Transcriptional regulatory protein ResD (resD) in Bacillus subtilis

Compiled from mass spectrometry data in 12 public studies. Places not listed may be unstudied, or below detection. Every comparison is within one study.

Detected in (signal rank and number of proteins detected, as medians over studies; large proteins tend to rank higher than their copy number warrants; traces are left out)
• spores and germinating cells [rank 390 of 1500 (1 study)]
• pellicle biofilm [rank 530 of 2500 (1 study)]
• cultured cells [rank 500 of 1700 (8 studies, middle half 460 to 560)]
• spores [rank 570 of 1500 (2 studies, 430 to 700)]

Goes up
• Bacillus subtilis PY79 cells with stop codons in rsbRA and rsbS and deletion of other stressosome components vs Bacillus subtilis PY79 wild-type cells; rsbRA and rsbS stop codons with other stressosome component deletions vs wild type, untreated: 1.8× (n=3)
• Bacillus subtilis cultures grown in LB medium at 37 °C; 60 min at 54 °C vs before heat shock, ymcA deletion: 1.6× (n=3)
• Bacillus subtilis 168 cells grown in LB; transition phase vs late exponential phase, wild type: 4× (n=4)

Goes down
• Bacillus subtilis cultures grown in LB medium at 37 °C; 15 min at 54 °C vs before heat shock, wild type: 2.2× (n=3)
• Bacillus subtilis cultures grown in LB medium at 37 °C; 30 min at 54 °C vs before heat shock, wild type: 2.3× (n=3)
• Bacillus subtilis cultures grown in LB medium at 37 °C; 60 min at 54 °C vs before heat shock, wild type: 1.8× (n=3)
• Bacillus subtilis cultures grown in LB medium at 37 °C; ymcA deletion vs wild type, before heat shock: 1.9× (n=3)